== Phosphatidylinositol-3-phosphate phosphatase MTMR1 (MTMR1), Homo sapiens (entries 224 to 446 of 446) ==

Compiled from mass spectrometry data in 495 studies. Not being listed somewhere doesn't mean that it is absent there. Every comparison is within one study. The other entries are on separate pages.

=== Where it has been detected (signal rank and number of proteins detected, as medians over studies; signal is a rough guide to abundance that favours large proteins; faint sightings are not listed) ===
  NALM-6 cells  rank 4300 of 8100 (1 study)
  DLD-1 cells  rank 4200 of 7800 (4 studies, 1700 to 5100)
  Jurkat cells  rank 4100 of 7500 (9 studies, middle half 4000 to 4400)
  Caco-2 cells (Homo sapiens with Severe acute respiratory syndrome coronavirus 2)  rank 3800 of 6300 (2 studies, 3000 to 4500)
  KMS-34 cells  rank 3200 of 4700 (1 study)
  SNU-387 cells  rank 3800 of 6300 (2 studies, 3300 to 4300)
  BT-549 cells  rank 4000 of 7000 (3 studies, 2800 to 4000)
  MCF-7 cells  rank 3900 of 6700 (16 studies, middle half 3400 to 4300)
  OV81.2 cells  rank 4000 of 7200 (1 study)
  intestinal organoid monolayers (Homo sapiens with microbial community)  rank 3800 of 6300 (1 study)
  PC-3 cells  rank 4200 of 7500 (5 studies, 3700 to 5000)
  dermal fibroblasts  rank 3700 of 5900 (3 studies, 3000 to 3900)
  1BR3-hTERT cells  rank 4200 of 7400 (1 study)
  1321N1 cells  rank 5000 of 11000 (1 study)
  HUVEC  rank 4400 of 8500 (3 studies, 4400 to 5300)
  differentiated neural progenitor cells  rank 3700 of 5900 (1 study)
  induced pluripotent stem cells  rank 4300 of 7800 (10 studies, middle half 3800 to 4500)
  A2780 cells  rank 4200 of 7600 (2 studies, 3800 to 4600)
  bone marrow mesenchymal stromal cells  rank 3700 of 5800 (1 study)
  BJ-5ta cells  rank 3900 of 6400 (1 study)
  N/TERT-1 keratinocytes  rank 4100 of 6900 (1 study)
  colorectal tumor  rank 4400 of 8000 (2 studies, 3100 to 5700)
  Huh7 cells (Homo sapiens with Severe acute respiratory syndrome coronavirus 2)  rank 4300 of 7600 (1 study)
  skin  rank 3600 of 5200 (1 study)
  valve interstitial cells  rank 4300 of 7600 (1 study)
  pleura  rank 3700 of 5500 (1 study)
  LNCaP cells  rank 4000 of 6400 (4 studies, 3800 to 4200)
  HFFF-TERT fibroblasts (Homo sapiens with Human betaherpesvirus 5)  rank 4200 of 7000 (2 studies, 3900 to 4400)
  A549-ACE2 cells  rank 3800 of 5700 (2 studies, 3400 to 4200)
  BT-474 cells  rank 3800 of 5800 (4 studies, 2800 to 4700)
  fibroblasts (Homo sapiens with Human betaherpesvirus 5)  rank 4100 of 6900 (1 study)
  cardiac organoids  rank 4100 of 6600 (1 study)
  U251 cells  rank 4100 of 6600 (2 studies, 2700 to 5500)
  CD8+ CAR-T cells  rank 4000 of 6400 (1 study)
  MelJuSo cells  rank 4100 of 6700 (1 study)
  cultured adipocytes  rank 3900 of 6000 (1 study)
  THP-1 cells  rank 4000 of 6200 (3 studies, 2200 to 4100)
  A549-ACE2 cells (Homo sapiens with Severe acute respiratory syndrome coronavirus 2)  rank 3800 of 5700 (2 studies, 3500 to 4200)
  GAMG cells  rank 4200 of 7000 (2 studies, 3600 to 4900)
  NCI-H1975 cells  rank 4500 of 7900 (1 study)
  HFFF-TERT fibroblasts (Homo sapiens with human cytomegalovirus)  rank 3900 of 5800 (1 study)
  THP-1 macrophages (Homo sapiens with Vaccinia virus)  rank 4300 of 7200 (1 study)
  LPS141 cells  rank 4100 of 6600 (1 study)
  U2OS cells  rank 4300 of 7200 (8 studies, middle half 3200 to 4800)
  enteroids  rank 4100 of 6300 (1 study)
  cancer cell lines  rank 4200 of 6900 (2 studies, 4100 to 4400)
  EA.hy926 cells  rank 4500 of 7900 (2 studies, 4300 to 4700)
  TT cells  rank 4600 of 8100 (1 study)
  MOLT-4 cells  rank 4000 of 6100 (1 study)
  iPSC-derived macrophages  rank 4900 of 9100 (1 study)
  astrocytes  rank 3800 of 5600 (1 study)
  OVCAR-8 cells  rank 4000 of 6000 (1 study)
  LP-1 cells  rank 4700 of 8100 (1 study)
  NB1 cells  rank 4700 of 8300 (2 studies, 4200 to 5300)
  Caco-2 cells  rank 4500 of 7400 (1 study)
  breast  rank 4200 of 6600 (2 studies, 3800 to 4600)
  neural progenitor cells  rank 4500 of 7300 (3 studies, 2600 to 5100)
  A549 cells  rank 4600 of 7700 (12 studies, middle half 4400 to 4800)
  SW1463 cells  rank 4900 of 8600 (1 study)
  iPSC-derived myoblasts  rank 4000 of 5700 (1 study)
  HPAC cells  rank 4100 of 6100 (1 study)
  renal proximal tubular epithelial cells  rank 4600 of 7500 (1 study)
  Huh7 cells (Homo sapiens with MERS coronavirus)  rank 4400 of 6900 (1 study)
  renal proximal tubular epithelial cells (Homo sapiens with BK polyomavirus)  rank 4600 of 7500 (1 study)
  ovarian tumor  rank 4800 of 8100 (2 studies, 4600 to 5000)
  colon cancer cells  rank 4200 of 6100 (1 study)
  ovarian clear cell carcinoma cells  rank 4200 of 6100 (1 study)
  OV231 cells  rank 4600 of 7200 (1 study)
  A549 cells (Homo sapiens with Influenza A virus)  rank 5100 of 8800 (2 studies, 4900 to 5300)
  CD34+ hematopoietic stem/progenitor cells  rank 4500 of 7000 (1 study)
  HMC3 cells  rank 4900 of 8100 (2 studies, 4400 to 5400)
  H460 cells  rank 4400 of 6500 (1 study)
  AsPC-1 cells  rank 4500 of 6700 (1 study)
  A549-hACE2 cells  rank 4500 of 6700 (1 study)
  THP-1 macrophages  rank 4600 of 7100 (1 study)
  HFFF2 cells (Homo sapiens with Human betaherpesvirus 5)  rank 4500 of 6800 (1 study)
  A549-hACE2 cells (Homo sapiens with Severe acute respiratory syndrome coronavirus 2)  rank 4500 of 6700 (1 study)
  PEO1 cells  rank 4400 of 6300 (1 study)
  microglia  rank 4700 of 7200 (1 study)
  SK-MEL-2 cells  rank 4900 of 8000 (1 study)
  iPSC-derived midbrain progenitor cells  rank 4500 of 6700 (1 study)
  BLM cells  rank 4900 of 7700 (1 study)
  SW1990 cells  rank 4700 of 7000 (1 study)
  breast tumor  rank 4600 of 6700 (1 study)
  NCI-H2030 cells  rank 5000 of 7900 (1 study)
  endothelial colony forming cells  rank 5100 of 8300 (1 study)
  kidney tubulointerstitium  rank 4700 of 6800 (1 study)
  H1299 cells  rank 4900 of 7500 (2 studies, 4700 to 5200)
  SK-N-BE(2) cells  rank 4900 of 7600 (1 study)
  KM12 cells  rank 4700 of 6700 (1 study)
  liver metastasis  rank 4800 of 7000 (1 study)
  MEL202 R625G-DEG cells  rank 5100 of 7900 (1 study)
  Huh7 cells  rank 5100 of 7900 (6 studies, 4200 to 5900)
  metastatic pancreatic ductal adenocarcinoma tumor  rank 4800 of 7000 (1 study)
  blood outgrowth endothelial cells  rank 5300 of 8300 (1 study)
  hESC-derived organoids  rank 4900 of 7200 (1 study)
  HepG2 cells  rank 5300 of 8200 (5 studies, 4900 to 5900)
  IMR-90 cells  rank 5100 of 7500 (1 study)
  colon organoids  rank 5100 of 7500 (1 study)
  cardiac endothelial cells  rank 5500 of 8400 (1 study)
  brain endothelial cells  rank 5500 of 8500 (1 study)
  liver endothelial cells  rank 5500 of 8400 (1 study)
  mobilized peripheral blood CD34+ cells  rank 5500 of 8300 (1 study)
  iPSC-derived cardiomyocytes  rank 6300 of 11000 (1 study)
  kidney endothelial cells  rank 5600 of 8500 (1 study)
  aortic endothelial cells  rank 5700 of 8600 (1 study)
  leukemic stem/progenitor cells  rank 5500 of 7800 (1 study)
  SEM cells  rank 5600 of 8100 (1 study)
  COR-L24 cells  rank 5800 of 8500 (1 study)
  lung endothelial cells  rank 5800 of 8500 (1 study)

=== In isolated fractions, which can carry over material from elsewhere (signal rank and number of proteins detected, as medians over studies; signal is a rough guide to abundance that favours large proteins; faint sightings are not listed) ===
  cerebral cortex, synaptoneurosomes  rank 880 of 5400 (1 study)

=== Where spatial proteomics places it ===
  cytosol  NCI-H2009 cells, HEK293 cells, SGBS preadipocytes
  nucleus (UniProt gives cell membrane and cytoplasm)  U2OS cells
  ribosome  SGBS adipocytes

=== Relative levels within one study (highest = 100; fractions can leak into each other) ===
  SUM185PE cells 100, MDA-MB-453 cells 80, MDA-MB-231 cells 69, BT-549 cells 60, down to HCC1937 cells 40
  foreskin fibroblasts 100, induced pluripotent stem cells 49, embryoid bodies 47
  HT-29 cells 100, RKO cells 95, induced pluripotent stem cells 47
  TALL-104 cells 100, 380 cells 83, COG-LL-317 cells 80, MN-60 cells 79, down to RCH-ACV cells 33
  HEK293T cells 100, Jurkat cells 63, CAL-33 cells 54, SK-N-AS cells 26
  HEK293T cells 100, RPE1 cells 60, HCT116 cells 53, U2OS cells 45
  HLE cells 100, HLF cells 97, SNU-387 cells 83, SNU-182 cells 79, down to PLC/PRF/5 cells 22
  A431 cells 100, MCF7 cells 93, SK-MEL-147 cells 88, Jurkat cells 79, down to NCI-H2030 cells 47
  Panc 10.05 cells 100, MIA PaCa-2 cells 58, PANC-1 cells 44, HPAC cells 32, down to SW1990 cells 23
  HEK293 cells 100, MCF7 cells 71, GAMG cells 55, Jurkat cells 54, down to HepG2 cells 13
  HLE cells 100, HLF cells 97, SNU-387 cells 82, SNU-182 cells 79, down to PLC/PRF/5 cells 22

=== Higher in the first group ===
  human ASC/TERT1 adipose-derived mesenchymal stem cells carrying an empty vector | osteogenic induction for 14 days vs growth medium (day 0), mock control cells | 1.5-fold (n=3)
  human Calu-3 cells | SARS-CoV-2 infection (24 h) vs mock | 1.4-fold (n=3)
  human cerebral organoids derived from stem cells | day 43 vs day 0 of differentiation | 1.5-fold (n=4)
  human cerebral organoids derived from stem cells | day 70 vs day 0 of differentiation | 1.8-fold (n=4)
  human cerebral organoids derived from stem cells | day 120 vs day 0 of differentiation | 2-fold (n=4)
  10-week cortical organoids differentiated from human induced pluripotent stem cells vs human induced pluripotent stem cells (UCLiOO017-A-1 line) | cortical organoids (IDMA medium) vs undifferentiated iPSCs | 3.6-fold (n=3)
  10-week cortical organoids differentiated from human induced pluripotent stem cells vs human induced pluripotent stem cells (UCLiOO017-A-1 line) | cortical organoids (BrainPhys medium) vs undifferentiated iPSCs | 2.4-fold (n=3)
  human neural stem cells differentiated in culture for 14 days vs human neural stem cells in culture | 14 days of differentiation (PBS) vs undifferentiated | 1.7-fold (n=3)
  human hiPSC-derived Ngn2-induced neurons vs human hiPSCs | Ngn2-induced neurons (18 days) vs hiPSCs | 3.6-fold (n=2)
  H9 human embryonic stem cells differentiating into induced neurons by NGN2 induction | day 1 vs day 0 of neuronal differentiation | 1.4-fold (n=2)
  H9 human embryonic stem cells differentiating into induced neurons by NGN2 induction | day 2 vs day 0 of neuronal differentiation | 1.5-fold (n=2)
  H9 human embryonic stem cells differentiating into induced neurons by NGN2 induction | day 12 vs day 0 of neuronal differentiation | 1.3-fold (n=2)
  human iPSC-derived cells carrying doxycycline-inducible NGN2, cultured feeder-free | day 7 of neuronal induction vs undifferentiated iPSCs | 2.1-fold (n=3)
  human iPSC-derived cells carrying doxycycline-inducible NGN2, cultured feeder-free | day 14 of neuronal induction vs undifferentiated iPSCs | 2.4-fold (n=3)
  human induced pluripotent stem cells differentiated into keratinocytes in culture | day 17 of differentiation vs day 0 | 2.1-fold (n=5)
  human KOLF2.1J iPSCs differentiated into neurons in culture | day 7 of neuronal differentiation vs undifferentiated iPSCs | 1.7-fold (n=5)
  human KOLF2.1J iPSCs differentiated into neurons in culture | day 10 of neuronal differentiation vs undifferentiated iPSCs | 2.4-fold (n=5)
  human KOLF2.1J iPSCs differentiated into neurons in culture | day 14 of neuronal differentiation vs undifferentiated iPSCs | 2.5-fold (n=5)
  human KOLF2.1J iPSCs differentiated into neurons in culture | day 21 of neuronal differentiation vs undifferentiated iPSCs | 2.3-fold (n=5)
  human KOLF2.1J iPSCs differentiated into neurons in culture | day 28 of neuronal differentiation vs undifferentiated iPSCs | 2.1-fold (n=5)
  human jejunal enteroids derived from adult stem cells | apical-out suspension culture vs Matrigel culture, both in differentiation medium for 6 days | 34-fold (n=4)
  immortalized human KM155C25 skeletal muscle satellite cells | differentiation day 3 (72 h) vs proliferating myoblasts (day -1) | 1.3-fold (n=3)
  immortalized human KM155C25 skeletal muscle satellite cells | differentiation day 4 (96 h) vs proliferating myoblasts (day -1) | 1.5-fold (n=3)
  human MCF7 breast cancer cells | long-term estrogen-deprived (LTED) vs parental, both serum-starved and unstimulated | 2.4-fold (n=3)
  human MCF7 breast cancer cells | tamoxifen-resistant (TAMR) vs parental, both serum-starved and unstimulated | 1.8-fold (n=3)
  human MCF7 breast cancer cells | long-term estrogen-deprived (LTED) cells in their own estrogen-free medium vs parental cells in normal medium | 2.4-fold (n=3)
  human MCF7 breast cancer cells | tamoxifen-resistant (TAMR) cells with 4-hydroxytamoxifen vs parental cells in normal medium | 2.2-fold (n=3)
  human MCF7 breast cancer cells | long-term estrogen deprivation vs parental regular medium | 2.4-fold (n=3)
  human ReNcell neural stem cells differentiated into neurons | day 8 vs day 0 of neuronal induction, 2D culture | 1.7-fold (n=2)
  human ReNcell neural stem cells differentiated into neurons | day 18 vs day 0 of neuronal induction, 2D culture | 2.2-fold (n=2)
  human SH-SY5Y neuroblastoma cells | differentiated vs undifferentiated, wild type | 2.5-fold (n=3)
  human naive pluripotent stem cells differentiated in 2D culture toward trophectoderm | 2% DMSO vs N2B27 medium without DMSO | 1.6-fold
  human WI-38 fibroblast cells | aging vs control | 1.4-fold

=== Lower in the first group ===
  human A375 melanoma cells | CR-1-31-B (10 nM, 36 h) vs DMSO | 1.7-fold (n=4)
  primary human brain astrocytes cultured from healthy cortical tissue | HIV-1 and SARS-CoV-2 co-infection vs mock | 1.3-fold (n=3)
  primary B cells isolated from human peripheral blood and cultured | EBV infection (2 days) vs uninfected | 1.3-fold (n=3)
  primary B cells isolated from human peripheral blood and cultured | EBV infection (4 days) vs uninfected | 1.7-fold (n=3)
  primary B cells isolated from human peripheral blood and cultured | EBV infection (7 days) vs uninfected | 2-fold (n=3)
  primary B cells isolated from human peripheral blood and cultured | EBV infection (14 days) vs uninfected | 1.8-fold (n=3)
  primary B cells isolated from human peripheral blood and cultured | EBV infection (28 days) vs uninfected | 1.8-fold (n=3)
  brain tissue from human donors | c9+FTLD-TDP vs healthy control | 1.9-fold (n=10)
  human BxPC-3 pancreatic ductal adenocarcinoma cells | RS-35d (20 µM, 24 h) vs DMSO vehicle | 4.4-fold (n=3)
  frontal cortex tissue homogenates from human donors | cerebral amyloid angiopathy vs non-demented controls (Braak 0-3) | 1.7-fold (n=5)
  patient-derived GNS166 glioma stem cells cultured as adherent neural stem cell cultures | 5 µM FRB56 vs untreated | 1.6-fold (n=4)
  human HEK293 cells grown on glucose medium | Orf9b expression vs mock, in TOM70 knockdown cells | quantified only in TOM70 KD mock (n=4)
  human HEK293T cells | MG132 vs DMSO in complete medium | 1.8-fold (n=4)
  human HMC3 microglial cells | Torin2 (24 h) vs DMSO | 1.8-fold (n=3)
  induced hepatocytes differentiated from human iPSCs in culture vs human induced pluripotent stem cells | induced hepatocytes vs iPSCs, both control | 1.5-fold (n=5)
  human Ff-I01 iPSCs differentiated into hepatocyte-like cells in 2D culture | day 4 of differentiation vs day 0 iPSCs | 1.6-fold (n=2)
  human Ff-I01 iPSCs differentiated into hepatocyte-like cells in 2D culture | day 7 of differentiation vs day 0 iPSCs | 2.1-fold (n=3)
  human Ff-I01 iPSCs differentiated into hepatocyte-like cells in 2D culture | day 9 of differentiation vs day 0 iPSCs | 1.5-fold (n=3)
  human Ff-I01 iPSCs differentiated into hepatocyte-like cells in 2D culture | day 11 of differentiation vs day 0 iPSCs | 1.4-fold (n=3)
  human JeKo-1 mantle cell lymphoma cells with CRISPR activation | CTL019 CAR-T cells (3 days) vs no CAR-T cells, non-targeting control | 1.5-fold (n=3)
  primary human myotubes differentiated in culture from skeletal muscle myoblasts in serum-free medium | IGF1 supplementation vs none, day 5 of differentiation | 1.7-fold (n=4)
  human SH-SY5Y neuroblastoma cells | retinoic acid (7 days) vs vehicle | quantified only in vehicle 7 d (n=3)
  human U251 glioblastoma cells | 10 µM L41 (72 h) vs untreated | 1.6-fold (n=3)
  tissue-engineered human veins | reconditioning with whole blood vs decellularized | 1.3-fold (n=15)

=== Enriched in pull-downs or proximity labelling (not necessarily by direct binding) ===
  streptavidin pull-downs from human 16HBE bronchial epithelial cells | CAR-BirA BioID vs control construct | quantified only in CAR-BirA (n=4)
  co-immunoprecipitates from transfected human cells | IL-23alpha co-IP vs empty vector, both UV-irradiated | 2.4-fold (n=3)
  streptavidin pull-downs of biotinylated proteins from human cells with doxycycline-inducible TurboID fusions | RAF1-TurboID vs GFP-TurboID, both in full medium | 2-fold (n=3)
  streptavidin pull-downs of biotinylated proteins from human cells with doxycycline-inducible TurboID fusions | RAF1 catalytic domain-TurboID vs GFP-TurboID, both in full medium | 2.7-fold (n=3)
  streptavidin pull-downs of biotinylated proteins from human cells with doxycycline-inducible TurboID fusions | RAF1 catalytic domain-TurboID vs GFP-TurboID, both amino acid starved for 30 min | 2.6-fold (n=3)
  streptavidin pull-downs of biotinylated proteins from human HEK293 Flp-In T-REx cells carrying BirA*-FLAG-HDLBP | BirA*-FLAG-HDLBP induced (doxycycline) vs uninduced, both with biotin | quantified only in HDLBP BioID (n=2)
  anti-FLAG pull-downs from human HEK293T cells | FLAG-SCRIB pull-down vs control pull-down | 120-fold (n=9)
  streptavidin pull-downs from human HEK293T (Flp-In T-REx 293) cells with tetracycline-induced expression of the biotin ligase BirA*, grown with biotin | PSMC2-BirA* pull-down vs BirA* alone | 9.5-fold (n=4)
  BioID streptavidin pull-downs from human HEK293T cells | TRMT112-BirA* pull-down vs BirA* alone | 3-fold (n=5)
  BioID streptavidin pull-downs from human HEK293T cells | TRMT112-BirA* pull-down vs eGFP-BirA* | 2.4-fold (n=5)
  miniTurbo streptavidin pull-downs from human HEK293T cells | miniTurbo-LRRK2 pull-down vs miniTurbo tag alone | 4.1-fold (n=8)
  native mononucleosome chromatin immunoprecipitates from human HEK293T cells | VPS72 antibody IP vs GFP antibody IP | 4.6-fold (n=2)
  GFP-Trap pull-downs from human hTERT-RPE1 cells stably expressing GFP-WDFY2 vs GFP-Trap pull-downs from human hTERT-RPE1 cells stably expressing GFP | GFP-WDFY2 pull-down vs GFP alone | quantified only in GFP-WDFY2 (n=3)
  streptavidin pull-downs with biotinylated monobodies from human K562 cell lysate | AS25 monobody pull-down vs HA4 Y87A control monobody pull-down | quantified only in AS25 (n=3)
  anti-MFN2 immunoprecipitations from human MShef11 embryonic stem cells vs anti-IgG control immunoprecipitations from human MShef11 embryonic stem cells | MFN2 pull-down vs IgG control pull-down, in wild-type cells | quantified only in WT MFN2 IP (n=3)

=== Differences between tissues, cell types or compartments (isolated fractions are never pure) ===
  extracellular vesicles isolated by density gradient from postmortem brain tissue of individuals with Alzheimer's disease | density fraction 4 (endo-lysosomal-enriched EVs) vs fraction 1 (plasma membrane-enriched EVs) | 3.3-fold higher (n=8)
  washed milk fat globules from human breast milk | milk fat globule membrane fraction vs intact milk fat globules | 4.2-fold higher (n=12)
  Homo sapiens CD4+ T cells | nucleus vs cytosol, resting cells | 1.6-fold lower (n=3)
  Homo sapiens CD4+ T cells | membrane/organelle fraction vs cytosol, resting cells | 1.5-fold lower (n=3)
  Homo sapiens | fibroblasts vs iPSCs | 2-fold higher (n=3)
  Homo sapiens | HLE cells vs PH5CH hepatocytes | 2-fold higher (n=3)
  Homo sapiens | HT-29 cells vs iPSCs | 2.1-fold higher (n=3)
  extracellular vesicles from conditioned medium of human Jurkat cells | 30,000 g pellet vs 10,000 g pellet | 1.8-fold higher (n=3)
  Homo sapiens | RKO cells vs iPSCs | 2.1-fold higher (n=3)
  human SW620 colorectal cancer cells | small extracellular vesicles vs cell lysate | quantified only in SW620 sEV (n=3)
  human SW620 colorectal cancer cells | large extracellular vesicles vs cell lysate | quantified only in SW620 lEV (n=3)

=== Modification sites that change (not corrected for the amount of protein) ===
  K237 acetylation (Q13613): human HAP1 cells | HDAC3 knockout with catalytically inactive HDAC3 vs wild type | 1.4-fold lower (n=3)
  S39 phosphorylation (Q13613): human BT-474 cells | 10% serum (10 min) vs untreated | 7.6-fold lower (n=4)
  S39 phosphorylation (Q13613): human DLD-1 cells | 10% serum (10 min) vs untreated | 7.6-fold lower (n=4)
  S39 phosphorylation (Q13613): human HaCaT cells | 10% serum (10 min) vs untreated | 2.5-fold lower (n=4)
  S43 phosphorylation (Q13613): human A549 cells | HBSS starvation (1 h) vs fed DMEM | 2.8-fold higher (n=6)
  S43 phosphorylation (Q13613): human BT-474 cells | 10% serum (10 min) vs untreated | 5.9-fold lower (n=4)
  S43 phosphorylation (Q13613): human cardiac myocytes (HCM) in culture | 10% serum (10 min) vs untreated | 4.6-fold lower (n=4)
  S43 phosphorylation (Q13613): human DLD-1 cells | 10% serum (10 min) vs untreated | 5.3-fold lower (n=4)
  S49 phosphorylation (Q13613): human BL-2 Burkitt lymphoma cells | 30 min anti-IgM stimulation vs unstimulated, both with DMSO solvent | 3-fold higher (n=2)
  S646 phosphorylation (Q13613): human retinal pigment epithelial cells | okadaic acid vs untreated | 1.7-fold higher (n=3)
  S646 phosphorylation (Q13613): human pluripotent stem cells differentiating into cerebral organoids | 4 days vs 0 min of differentiation | 1.5-fold higher (n=4)
  S646 phosphorylation (Q13613): human pluripotent stem cells differentiating into cerebral organoids | 8 days vs 0 min of differentiation | 1.9-fold higher (n=4)
  S647 phosphorylation (Q13613): human retinal pigment epithelial cells | USP7 inhibitor (4 h) vs untreated | 1.8-fold higher (n=2)
  S647 phosphorylation (Q13613): human retinal pigment epithelial cells | okadaic acid vs untreated | 1.8-fold higher (n=3)
  S653 and/or S660 phosphorylation (Q13613): differentiated human SGBS adipocytes at day 12 | 2 µM rosiglitazone vs solvent control | 3.4-fold higher (n=4)